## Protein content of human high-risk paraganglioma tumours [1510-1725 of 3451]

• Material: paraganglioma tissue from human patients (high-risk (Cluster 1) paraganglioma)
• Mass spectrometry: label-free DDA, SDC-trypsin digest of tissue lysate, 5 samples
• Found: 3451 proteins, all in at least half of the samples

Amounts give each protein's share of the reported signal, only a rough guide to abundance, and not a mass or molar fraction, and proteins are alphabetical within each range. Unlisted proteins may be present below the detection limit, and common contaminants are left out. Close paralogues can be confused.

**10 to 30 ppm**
gene name	protein
ABHD11	sn-1-specific diacylglycerol lipase ABHD11
ACAT2	Acetyl-CoA acetyltransferase, cytosolic
ACBD3	Golgi resident protein GCP60
ACOT9	Acyl-coenzyme A thioesterase 9, mitochondrial
ACSL1	Long-chain-fatty-acid--CoA ligase 1
AHCYL1	S-adenosylhomocysteine hydrolase-like protein 1
AHSA1	Activator of 90 kDa heat shock protein ATPase homolog 1
ANO6	Anoctamin-6
ANP32E	Acidic leucine-rich nuclear phosphoprotein 32 family member E
AP3B1	AP-3 complex subunit beta-1
APOC3	Apolipoprotein C-III
APOOL	MICOS complex subunit MIC27
APPL1	DCC-interacting protein 13-alpha
ARF4	ADP-ribosylation factor 4
ARF5	ADP-ribosylation factor 5
ARMC1	Armadillo repeat-containing protein 1
ARMCX3	Armadillo repeat-containing X-linked protein 3
ATP1B3	Sodium/potassium-transporting ATPase subunit beta-3
ATP2B1/ATP2B2	Plasma membrane calcium-transporting ATPase 1
ATP5MC1/ATP5MC2/ATP5MC3	ATP synthase F(0) complex subunit C1, mitochondrial
ATP6AP1	V-type proton ATPase subunit S1
ATXN10	Ataxin-10
BCKDHA	2-oxoisovalerate dehydrogenase subunit alpha, mitochondrial
BCKDHB	2-oxoisovalerate dehydrogenase subunit beta, mitochondrial
BIN1	Myc box-dependent-interacting protein 1
BSCL2	Seipin
BUB3	Mitotic checkpoint protein BUB3
C8B	Complement component C8 beta chain
CAPG	Macrophage-capping protein
CAPRIN1	Caprin-1
CBX5	Chromobox protein homolog 5
CCDC47	PAT complex subunit CCDC47
CCDC6	Coiled-coil domain-containing protein 6
CD34	Hematopoietic progenitor cell antigen CD34
CD36	Platelet glycoprotein 4
CDC5L	Cell division cycle 5-like protein
CDH2	Cadherin-2
CDIPT	CDP-diacylglycerol--inositol 3-phosphatidyltransferase
CFHR1	Complement factor H-related protein 1
CFL2	Cofilin-2
CLINT1	Clathrin interactor 1
COPZ1	Coatomer subunit zeta-1
COX6C	Cytochrome c oxidase subunit 6C
CPQ	Carboxypeptidase Q
CPSF6	Cleavage and polyadenylation specificity factor subunit 6
CPT2	Carnitine O-palmitoyltransferase 2, mitochondrial
CRK	Adapter molecule crk
CTSC	Dipeptidyl peptidase 1
CTSZ	Cathepsin Z
CUL1	Cullin-1
CYB5B	Cytochrome b5 type B
DAD1	Dolichyl-diphosphooligosaccharide--protein glycosyltransferase subunit DAD1
DCTN4	Dynactin subunit 4
DDX42	ATP-dependent RNA helicase DDX42
DEK	Protein DEK
DGUOK	Deoxyguanosine kinase, mitochondrial
DLG1	Disks large homolog 1
DNAJB11	DnaJ homolog subfamily B member 11
DNAJC13	DnaJ homolog subfamily C member 13
DNPEP	Aspartyl aminopeptidase
EDC4	Enhancer of mRNA-decapping protein 4
EHD3	EH domain-containing protein 3
EIF2S2	Eukaryotic translation initiation factor 2 subunit 2
EIF3K	Eukaryotic translation initiation factor 3 subunit K
EIF4B	Eukaryotic translation initiation factor 4B
EIF4G2	Eukaryotic translation initiation factor 4 gamma 2
EMD	Emerin
ENDOD1	Endonuclease domain-containing 1 protein
EPM2AIP1	EPM2A-interacting protein 1
ERAP1	Endoplasmic reticulum aminopeptidase 1
ERGIC1	Endoplasmic reticulum-Golgi intermediate compartment protein 1
ETF1	Eukaryotic peptide chain release factor subunit 1
ETFDH	Electron transfer flavoprotein-ubiquinone oxidoreductase, mitochondrial
EXOC4	Exocyst complex component 4
FBLN2	Fibulin-2
FBXO2	F-box only protein 2
FDPS	Farnesyl pyrophosphate synthase
FHL2	Four and a half LIM domains protein 2
FLOT1	Flotillin-1
FNTA	Protein farnesyltransferase/geranylgeranyltransferase type-1 subunit alpha
FXR1	RNA-binding protein FXR1
G3BP2	Ras GTPase-activating protein-binding protein 2
G6PD	Glucose-6-phosphate 1-dehydrogenase
GAMT	Guanidinoacetate N-methyltransferase
GMPR2	GMP reductase 2
GNG2	Guanine nucleotide-binding protein G(I)/G(S)/G(O) subunit gamma-2
GNL1	Guanine nucleotide-binding protein-like 1
GOLT1B	Vesicle transport protein GOT1B
GPX4	Phospholipid hydroperoxide glutathione peroxidase GPX4
GRN	Progranulin
GSTZ1	Maleylacetoacetate isomerase
GUK1	Guanylate kinase
HEBP1	Heme-binding protein 1
HGS	Hepatocyte growth factor-regulated tyrosine kinase substrate
HRAS/NRAS/KRAS	GTPase HRas
HSPA4L	Heat shock 70 kDa protein 4L
IAH1	Isoamyl acetate-hydrolyzing esterase 1 homolog
IGFBP7	Insulin-like growth factor-binding protein 7
IGKV3-11/IGKV3D-11	Immunoglobulin kappa variable 3-11
INF2	Inverted formin-2
IST1	IST1 homolog
ITGA2	Integrin alpha-2
ITPR1	Inositol 1,4,5-trisphosphate-gated calcium channel ITPR1
KIF1A	Kinesin-like protein KIF1A
LNPEP	Leucyl-cystinyl aminopeptidase
LYN	Tyrosine-protein kinase Lyn
LYPLAL1	Lysophospholipase-like protein 1
MAGED2	Melanoma-associated antigen D2
MAP2K2	Dual specificity mitogen-activated protein kinase kinase 2
MAVS	Mitochondrial antiviral-signaling protein
MCTS1	Malignant T-cell-amplified sequence 1
MESD	LRP chaperone MESD
METAP2	Methionine aminopeptidase 2
MICOS13	MICOS complex subunit MIC13
MPI	Mannose-6-phosphate isomerase
MT-ND5	NADH-ubiquinone oxidoreductase chain 5
MTCH1	Mitochondrial carrier homolog 1
MTHFD1L	Monofunctional C1-tetrahydrofolate synthase, mitochondrial
MYEF2	Myelin expression factor 2
NAP1L4	Nucleosome assembly protein 1-like 4
NAPB	Beta-soluble NSF attachment protein
NAXE	NAD(P)H-hydrate epimerase
NDUFA4L2	NADH dehydrogenase [ubiquinone] 1 alpha subcomplex subunit 4-like 2
NDUFB1	NADH dehydrogenase [ubiquinone] 1 beta subcomplex subunit 1
NHLRC2	NHL repeat-containing protein 2
NOMO1/NOMO3/NOMO2	BOS complex subunit NOMO1
NPLOC4	Nuclear protein localization protein 4 homolog
NTPCR	Cancer-related nucleoside-triphosphatase
NUDT2	Bis(5'-nucleosyl)-tetraphosphatase [asymmetrical]
OLFML1	Olfactomedin-like protein 1
OSBP	Oxysterol-binding protein 1
OXCT1	Succinyl-CoA:3-ketoacid coenzyme A transferase 1, mitochondrial
PABPC4	Polyadenylate-binding protein 4
PAK2	Serine/threonine-protein kinase PAK 2
PDAP1	28 kDa heat- and acid-stable phosphoprotein
PDP1	[Pyruvate dehydrogenase [acetyl-transferring]]-phosphatase 1, mitochondrial
PFDN5	Prefoldin subunit 5
PFDN6	Prefoldin subunit 6
PLOD3	Multifunctional procollagen lysine hydroxylase and glycosyltransferase LH3
PML	Protein PML
PPP3CA/PPP3CC/PPP3CB	Protein phosphatase 3 catalytic subunit alpha
PRPS2	Ribose-phosphate pyrophosphokinase 2
PRPSAP2	Phosphoribosyl pyrophosphate synthase-associated protein 2
PSMA3	Proteasome subunit alpha type-3
PSMA5	Proteasome subunit alpha type-5
PSMB1	Proteasome subunit beta type-1
PXN	Paxillin
QPCT	Glutaminyl-peptide cyclotransferase
RAB18	Ras-related protein Rab-18
RAD23A	UV excision repair protein RAD23 homolog A
RBM14	RNA-binding protein 14
RECQL	ATP-dependent DNA helicase Q1
RPA3	Replication protein A 14 kDa subunit
RPL28	Large ribosomal subunit protein eL28
RPL31	Large ribosomal subunit protein eL31
RPL37A	Large ribosomal subunit protein eL43
RPRD1B	Regulation of nuclear pre-mRNA domain-containing protein 1B
RUSF1	RUS family member 1
SCAMP3	Secretory carrier-associated membrane protein 3
SCOC	Short coiled-coil protein
SEC24D	Protein transport protein Sec24D
SEC61G	Protein transport protein Sec61 subunit gamma
SEPHS1	Selenide, water dikinase 1
SEPTIN10	Septin-10
SEPTIN5	Septin-5
SERPINA4	Kallistatin
SERPINA6	Corticosteroid-binding globulin
SF3A3	Splicing factor 3A subunit 3
SGPL1	Sphingosine-1-phosphate lyase 1
SKIC2	Superkiller complex protein 2
SKIC3	Superkiller complex protein 3
SLC25A22	Mitochondrial glutamate carrier 1
SMC3	Structural maintenance of chromosomes protein 3
SNRNP70	U1 small nuclear ribonucleoprotein 70 kDa
SNRPC	U1 small nuclear ribonucleoprotein C
SNX12	Sorting nexin-12
SNX3	Sorting nexin-3
SPCS2	Signal peptidase complex subunit 2
SPRYD4	SPRY domain-containing protein 4
STAM	Signal transducing adapter molecule 1
STAT5B	Signal transducer and activator of transcription 5B
STX1A	Syntaxin-1A
STX7	Syntaxin-7
SUN1	SUN domain-containing protein 1
SUPT16H	FACT complex subunit SPT16
SYNPO	Synaptopodin
SYT2	Synaptotagmin-2
TACO1	Translational activator of cytochrome c oxidase 1
TAF15	TATA-binding protein-associated factor 2N
TBCB	Tubulin-folding cofactor B
TBRG4	FAST kinase domain-containing protein 4
THRAP3	Thyroid hormone receptor-associated protein 3
TIMM44	Mitochondrial import inner membrane translocase subunit TIM44
TJP1	Tight junction protein 1
TM9SF3	Transmembrane 9 superfamily member 3
TMEM109	Voltage-gated monoatomic cation channel TMEM109
TMEM205	Transmembrane protein 205
TMEM263	Transmembrane protein 263
TMEM33	Transmembrane protein 33
TNPO2	Transportin-2
TOM1L2	TOM1-like protein 2
TRA2B	Transformer-2 protein homolog beta
TRAM1	Translocating chain-associated membrane protein 1
TRIM25	E3 ubiquitin/ISG15 ligase TRIM25
TSTD1	Thiosulfate:glutathione sulfurtransferase
TUBG1/TUBG2	Tubulin gamma-1 chain
UBXN6	UBX domain-containing protein 6
UMPS	Uridine 5'-monophosphate synthase
VASP	Vasodilator-stimulated phosphoprotein
VKORC1	Vitamin K epoxide reductase complex subunit 1
VPS26A	Vacuolar protein sorting-associated protein 26A
VPS26B	Vacuolar protein sorting-associated protein 26B
VWA5B2	von Willebrand factor A domain-containing protein 5B2
WASHC4	WASH complex subunit 4
WASL	Actin nucleation-promoting factor WASL
XPOT	Exportin-T